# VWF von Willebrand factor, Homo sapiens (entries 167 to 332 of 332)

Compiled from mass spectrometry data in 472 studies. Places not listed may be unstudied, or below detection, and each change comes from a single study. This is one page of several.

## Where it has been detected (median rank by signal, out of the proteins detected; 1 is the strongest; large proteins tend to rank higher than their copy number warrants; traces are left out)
naive T cells [rank 2500 of 5400 (1 study)]
peripheral blood leukocytes [rank 2200 of 4100 (1 study)]
perirhinal cortex [rank 2500 of 4900 (1 study)]
endometrium [rank 2300 of 4000 (1 study)]
monocyte-derived macrophages [rank 2100 of 3300 (2 studies, 1300 to 2900)]
kidney cortex [rank 2900 of 6200 (1 study)]
adipose tissue mast cells [rank 2000 of 3000 (1 study)]
retina [rank 2400 of 4100 (2 studies, 1400 to 3300)]
hippocampus [rank 2600 of 4800 (3 studies, 2200 to 3100)]
olfactory bulb [rank 2200 of 3300 (1 study)]
skin organoid epidermis [rank 3200 of 7100 (1 study)]
liver metastasis [rank 3200 of 7000 (1 study)]
T cells [rank 2500 of 4000 (1 study)]
peripheral blood leukemia cells [rank 3000 of 5600 (3 studies, 1100 to 3200)]
iPSC-derived macrophages [rank 3800 of 9100 (1 study)]
substantia nigra [rank 2800 of 5000 (2 studies, 2400 to 3300)]
cerebral cortex [rank 3000 of 5600 (3 studies, 2500 to 3300)]
high-grade glioma [rank 2700 of 4600 (1 study)]
soleus muscle [rank 2800 of 4700 (2 studies, 1700 to 3900)]
entorhinal cortex [rank 2800 of 4800 (1 study)]
AML cells [rank 3300 of 6000 (1 study)]
jejunal mucosa [rank 3400 of 6400 (1 study)]
colon goblet cells [rank 3600 of 6800 (1 study)]
colon organoids [rank 3800 of 7500 (1 study)]
temporal cortex [rank 3300 of 5300 (1 study)]
frontal cortex [rank 2900 of 4100 (1 study)]
Huh7 cells [rank 3900 of 7400 (1 study)]
CD4+CCR6+ T cells [rank 3300 of 5000 (1 study)]
peripheral blood AML blasts [rank 3500 of 5500 (1 study)]
exocrine pancreas [rank 4000 of 6700 (1 study)]
organotypic epidermis [rank 4200 of 6700 (1 study)]

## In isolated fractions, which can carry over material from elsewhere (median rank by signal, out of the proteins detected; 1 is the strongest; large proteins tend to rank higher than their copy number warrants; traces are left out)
brain microvascular endothelial cells, extracellular vesicles [rank 8 of 1500 (1 study)]
platelets, secretome [rank 18 of 1900 (1 study)]
HUVEC, culture medium [rank 25 of 3100 (1 study)]
blood plasma, extracellular vesicles [rank 16 of 690 (14 studies, middle half 9 to 67)]
leukocyte- and platelet-rich fibrin, culture medium [rank 19 of 900 (1 study)]
angular gyrus, sarkosyl-insoluble fraction [rank 59 of 7500 (1 study)]
blood plasma, extracellular vesicles (Homo sapiens with Leishmania infantum) [rank 16 of 300 (1 study)]
cerebral cortex, microvessels [rank 74 of 6100 (1 study)]
platelet releasate, secreted proteins [rank 13 of 170 (1 study)]
blood plasma, extracellular vesicles (Homo sapiens with Mycobacterium tuberculosis) [rank 14 of 140 (1 study)]
lung microvascular endothelial cells, culture medium [rank 22 of 300 (1 study)]
placenta, extracellular matrix [rank 76 of 1100 (1 study)]
bone marrow, extracellular vesicles [rank 73 of 950 (1 study)]
pancreatic cancer cell lines, culture medium [rank 160 of 4100 (1 study)]
platelets, extracellular vesicles [rank 46 of 340 (1 study)]
hemodialysis filter membrane eluate, eluate [rank 82 of 1000 (1 study)]
osteochondral explant culture medium, culture medium [rank 57 of 450 (1 study)]
ascites, extracellular vesicles [rank 110 of 1600 (2 studies, 63 to 160)]
HUVEC, extracellular matrix deposit [rank 120 of 1700 (1 study)]
breast adipose tissue, extracellular vesicles [rank 150 of 2300 (1 study)]
blood serum, depleted of abundant proteins [rank 81 of 570 (13 studies, middle half 73 to 130)]
brain microvessels, microvessels [rank 140 of 1600 (1 study)]
cancer-associated fibroblasts, culture medium [rank 250 of 4100 (1 study)]
medulloblastoma cell lines, extracellular vesicles [rank 55 of 180 (1 study)]
blood plasma, depleted of abundant proteins [rank 110 of 660 (23 studies, middle half 86 to 140)]
blood plasma, depleted of abundant proteins (Homo sapiens with Salmonella enterica) [rank 81 of 350 (1 study)]
coronary artery endothelial cells, nucleus [rank 160 of 1200 (1 study)]
skin, soluble ECM extract [rank 140 of 700 (1 study)]
blood serum, extracellular vesicles (Homo sapiens with Mycobacterium tuberculosis) [rank 100 of 390 (1 study)]
omentum, extracellular matrix [rank 140 of 730 (1 study)]
engineered vascular tissue, ECM-enriched extract (guanidine) [rank 480 of 7800 (1 study)]
ascites, depleted of abundant proteins [rank 110 of 420 (1 study)]
lung scaffold, decellularized extracellular matrix [rank 120 of 480 (1 study)]
hippocampus, extracellular matrix [rank 130 of 500 (1 study)]
cerebrospinal fluid, extracellular vesicles [rank 210 of 1300 (1 study)]
metastatic melanoma tissue, extracellular vesicles [rank 450 of 6000 (1 study)]
blood, depleted of abundant proteins [rank 160 of 710 (1 study)]
dermis, salt-extractable matrix [rank 160 of 640 (1 study)]
lung cancer cell lines, culture medium [rank 510 of 4100 (1 study)]
lung, extracellular vesicles [rank 350 of 1800 (1 study)]
endothelial cells, extracellular vesicles [rank 280 of 1100 (1 study)]
PANC-1 cells, extracellular vesicles [rank 550 of 2500 (1 study)]
umbilical vein endothelial cells, mitochondria [rank 590 of 2900 (1 study)]
mesenchymal stromal cells, extracellular vesicles [rank 560 of 2200 (1 study)]
plasma cells, cell surface [rank 830 of 3500 (1 study)]
brain, sarkosyl-insoluble fraction [rank 710 of 2500 (1 study)]
white matter, extracellular vesicles [rank 880 of 3500 (1 study)]
engineered vascular tissue, soluble extract [rank 2100 of 8100 (1 study)]

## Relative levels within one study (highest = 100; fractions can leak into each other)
HBMEC/ciB cells crude membranes 100, HBMEC/ciB cells plasma membrane 66, hCMEC/D3 cells plasma membrane 10, hCMEC/D3 cells crude membranes 9
mature scar 100, lung alveoli 25, fibroblastic foci 9
skull 100, pelvis 44, vertebra 43
white adipose tissue 100, stromal vascular fraction 80, adipocytes 16

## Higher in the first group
COVID-19 pneumonia vs healthy donors [Top14 abundant-protein-depleted blood plasma from adult humans]: 11× (n=10)
bacterial infection vs viral infection [blood plasma of children, depleted of 12 abundant proteins]: 2.1× (n=38)
toxin-negative S. Typhi infection at diagnosis vs baseline before infection [immunodepleted blood plasma of adult volunteers in a typhoid challenge study]: 2.1× (n=10)
preterm vs term birth, on day 1 of life [circulating extracellular vesicles from blood plasma of preterm neonates vs circulating extracellular vesicles from blood plasma of term neonates]: 12× (n=5)
third trimester vs first trimester, unassisted conception [blood plasma of women with a live birth after infertility]: 8.5× (n=4)
subacute spinal cord injury vs uninjured [blood plasma of adult humans]: 1.7× (n=15)
COVID-19 patients vs healthy controls [high-abundance-protein-depleted serum from adult humans]: 1.4× (n=7)
delivery vs third trimester of pregnancy [serum from mothers in a mother-infant cohort]: 1.9× (n=22)
pancreatic ductal adenocarcinoma vs healthy control [serum of adults, discovery cohort]: 2.2× (n=60)
end of surgery vs before surgery [serum of patients undergoing elective major surgery]: 2× (n=20)
first postoperative day vs before surgery [serum of patients undergoing elective major surgery]: 2.6× (n=20)
ARDS vs healthy controls [serum from human adults]: 2.8× (n=5)
ventilator-associated pneumonia vs healthy controls [serum from human adults]: 2.9× (n=4)
multiple myeloma vs healthy control [human blood serum]: 1.5× (n=5)
subarachnoid hemorrhage vs control [cerebrospinal fluid from human patients]: 1.7× (n=4)
embryoid body differentiation vs undifferentiated stem cells [embryoid bodies differentiated from human H9 embryonic stem cells vs human H9 embryonic stem cells]: 1.4× (n=3)
embryoid body differentiation vs undifferentiated stem cells [embryoid bodies differentiated from human HS980 embryonic stem cells vs human HS980 embryonic stem cells]: 1.8× (n=3)
aneurysm tissue without thrombus vs control aorta [infrarenal abdominal aorta tissue from human adults]: 6× (n=5)
severe alcohol-related hepatitis vs healthy liver [RIPA-soluble protein fraction of human liver tissue]: 8.3× (n=11)
severe alcohol-related hepatitis vs healthy liver [RIPA-insoluble protein fraction of human liver tissue]: 6.6× (n=11)
cisplatin-resistant vs cisplatin-sensitive [human MDA-MB-231 triple-negative breast cancer cells]: 1.5× (n=3)
miR-143 mimic vs scrambled control miRNA [primary human retinal endothelial cells]: 2.4× (n=4)
2 days after wounding vs 1 day after wounding [full-thickness skin biopsies from leg wounds of healthy older adults]: 1.9× (n=14)
7 days after wounding vs 1 day after wounding [full-thickness skin biopsies from leg wounds of healthy older adults]: 1.6× (n=14)
recipients 4 weeks after transplantation vs donors before transplantation [urine of people in living kidney transplantation]: 2× (n=23)
recipients 1 year after transplantation vs donors before transplantation [urine of people in living kidney transplantation]: 2.3× (n=4)
reconditioning with whole blood vs decellularized [tissue-engineered human veins]: 3.9× (n=15)
aging vs control [human WI-38 fibroblast cells]: 4.6×

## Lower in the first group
adrenocortical tumour vs normal adrenal tissue [adrenal gland tissue from children]: 2.4× (n=32)
activated platelet-rich plasma vs platelet-poor plasma [blood plasma fractions of elderly patients after depletion of abundant proteins]: 1.9× (n=32)
1 month after liposomal amphotericin B treatment vs active disease before treatment [plasma-derived extracellular vesicles from patients with visceral leishmaniasis]: 2.5× (n=3, technical repeats)
blood stored on ice 8 h before processing vs processed immediately [human blood plasma depleted of 14 abundant proteins]: 2.2× (n=27, technical repeats)
4 months after COVID-19 vs acute phase [serum from human adults depleted of abundant proteins]: 2.9× (n=16)
3 months postpartum vs third trimester of pregnancy [serum from mothers in a mother-infant cohort]: 2.7× (n=22)
12 months of age vs 3 months of age [serum from infants in a mother-infant cohort]: 1.6× (n=22)
one freeze-thaw cycle after liquid nitrogen storage vs fresh never-frozen [blood serum from patients of a surgical oncology clinic, validation cohort]: 2.1× (n=109)
50 µM morphine (24 h) vs untreated [primary human brain microvascular endothelial cells grown in culture]: 1.8× (n=3)
50 µM morphine (24 h) vs untreated [extracellular vesicles released by primary human brain microvascular endothelial cells grown in culture]: 1.5× (n=3)
triple-negative breast tumor vs matched adjacent non-tumor tissue [surgically resected breast tissue from patients with triple-negative breast cancer]: 4.5× (n=9)
primary colorectal cancer tumour vs normal colon tissue [formalin-fixed paraffin-embedded tissue from colorectal cancer patients]: 1.9× (n=16)
colorectal cancer tumor vs adjacent normal tissue [colon tissue from colorectal cancer patients]: 1.5× (n=45)
1% O2 vs 20% O2 for 7 days [primary human coronary artery endothelial cells cultured for 7 days]: 3.1× (n=5)
rosiglitazone vs solvent control [adipocytes differentiated in culture from stromal vascular fraction cells of human subcutaneous adipose tissue]: 2× (n=7)
14 days on 2D polystyrene vs day 0 [CD34-positive hematopoietic stem cells from mobilized peripheral blood of healthy donors, expanded in vitro]: 3.7× (n=4)
14 days on 3D PDMS scaffolds vs day 0 [CD34-positive hematopoietic stem cells from mobilized peripheral blood of healthy donors, expanded in vitro]: 4.2× (n=4)
iPSC 201B7 vs parental dermal fibroblasts [human induced pluripotent stem cells 201B7 vs human dermal fibroblasts HDF1388 in culture]: quantified only in Fibroblasts (n=3)
day 60 vs day 5 of maturation, cTnC D65A mutant [human iPSC-derived cardiomyocytes]: quantified only in D65A day 5 (n=3)
liver metastasis vs normal adjacent colon mucosa [liver tissue of patients with metastatic colorectal cancer vs colon tissue of patients with metastatic colorectal cancer]: 5.7× (n=4)
lung adenocarcinoma vs matched adjacent normal lung [surgically resected lung tissue from lung adenocarcinoma patients]: 2.2× (n=22)
lung tumor vs normal tumor-adjacent tissue [lung tissue of non-small cell lung cancer patients]: 2.7× (n=25)
large cell carcinoma vs adenocarcinoma [early-stage non-small cell lung cancer tumours]: 1.4× (n=22)
palbociclib (7 days) vs DMSO [serum-free culture medium of human MDA-MB-231 breast cancer cells]: 1.7× (n=3)
1 mM glyoxal (48 h) vs untreated [primary human umbilical vein endothelial cells (HUVEC) cultured in vitro]: 2.2× (n=4)

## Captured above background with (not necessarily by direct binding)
nanoparticle set A enrichment vs no nanoparticles [human cerebrospinal fluid peptides in the flow-through of mixed-mode anion exchange glycopeptide enrichment]: 6.2× (n=2)
guanidine-extracted ECM-enriched fraction vs tissue lysis buffer soluble fraction [engineered vascular tissues (fibrin-based 3D hydrogels) from primary human aortic smooth muscle cells, deglycosylated]: 5.5× (n=7)

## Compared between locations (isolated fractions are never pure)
adipocyte-fraction EVs vs stromal vascular fraction EVs [Homo sapiens extracellular vesicles]: 3.9× lower (n=11)
primary adipocytes vs stromal vascular fraction [Homo sapiens]: 5.2× lower (n=7)
anion exchange early peak vs protein extract [guanidine-HCl extracts of thoracic aortic aneurysm tissue from patients]: 11× higher (n=3)
anion exchange late peak vs early peak [guanidine-HCl extracts of thoracic aortic aneurysm tissue from patients]: 6.9× lower (n=3)
anion exchange late peak vs protein extract [guanidine-HCl extracts of thoracic aortic aneurysm tissue from patients]: 2.9× higher (n=4)
EV-rich SEC fraction vs bulk protein SEC fraction [Homo sapiens ascites]: 34× higher (n=12)
extracellular vesicles vs neat plasma [Homo sapiens blood plasma]: 5.9× higher (n=2, technical repeats)
immune-enriched vs tumor-enriched cellular neighborhood [archival FFPE triple-negative breast cancer tissue, laser-microdissected cellular neighborhoods]: 3.2× higher (n=4)
CAF secretome vs colorectal cancer cell secretome [Homo sapiens culture medium]: 1.4× higher (n=9)
P1 subpopulation vs unfractionated bulk sEVs [Homo sapiens cardiac progenitor cells extracellular vesicles]: quantified only in Bulk sEVs (n=4)
P2 subpopulation vs unfractionated bulk sEVs [Homo sapiens cardiac progenitor cells extracellular vesicles]: 5.5× higher (n=4)
P3 subpopulation vs unfractionated bulk sEVs [Homo sapiens cardiac progenitor cells extracellular vesicles]: 3× higher (n=4)
P1 vs P2 subpopulation [small extracellular vesicles from human cardiac progenitor cell cultures, SEC-separated]: quantified only in P2 middle (n=4)
isolated cerebral vessels vs bulk cortical tissue [cortical brain tissue of healthy adult humans]: 20× higher (n=4)
extracellular vesicles vs input CSF [Homo sapiens cerebrospinal fluid]: 13× higher (n=2, technical repeats)
dermal interstitial fluid vs blood plasma [Homo sapiens]: 42× lower (n=5)
epithelium overlying fibroblastic foci vs IPF alveoli [laser-capture microdissected formalin-fixed lung tissue from humans]: 6.2× lower (n=11)
fibroblastic foci vs IPF alveoli [laser-capture microdissected formalin-fixed lung tissue from humans]: 3× higher (n=12)
plasma membrane vs crude membrane in HBMEC/ciB cells [Homo sapiens HBMEC/ciB cells]: 1.7× lower (n=3)
HBMEC/ciB vs hCMEC/D3 plasma membrane [Homo sapiens plasma membrane]: 5.9× higher (n=3)
immortalized HCMEC/D3 cells vs primary HBMVEC [Homo sapiens]: 20× lower (n=3)
HUVECs vs iPSCs [Homo sapiens]: 56× higher (n=3)
blood vessels vs alveoli [laser-microdissected formalin-fixed paraffin-embedded lung sections from people with idiopathic pulmonary fibrosis]: 6.8× higher (n=3)
islets vs exocrine tissue, non-pregnant [Homo sapiens]: 1.8× higher (n=6)
stroma vs tumor epithelium [Homo sapiens]: 3× higher (n=15)
skull vs pelvis [Homo sapiens]: 2.2× higher (n=15)
skull vs vertebra [Homo sapiens]: 2.3× higher (n=15)
subacromial bursa vs supraspinatus tendon [Homo sapiens]: 2.3× higher (n=7)